# fsv1, Syntaxin-like protein fsv1 in Schizosaccharomyces pombe

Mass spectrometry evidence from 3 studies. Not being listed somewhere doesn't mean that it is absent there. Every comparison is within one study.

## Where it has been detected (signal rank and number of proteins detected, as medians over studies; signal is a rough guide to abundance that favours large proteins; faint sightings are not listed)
cultured cells — rank 2300 of 3600 (1 study)

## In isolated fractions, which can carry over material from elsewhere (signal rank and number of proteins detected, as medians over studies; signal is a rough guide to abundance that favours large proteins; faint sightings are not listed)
cultured cells, culture medium — rank 780 of 2800 (1 study)

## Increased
phosphate-free medium for 4 h vs before starvation — Schizosaccharomyces pombe whole-cell lysates — 1.7×
phosphate-free medium for 8 h vs before starvation — Schizosaccharomyces pombe whole-cell lysates — 2.2×
phosphate-free medium for 12 h vs before starvation — Schizosaccharomyces pombe whole-cell lysates — 2.5×
phosphate-free medium for 24 h vs before starvation — Schizosaccharomyces pombe whole-cell lysates — 2.5×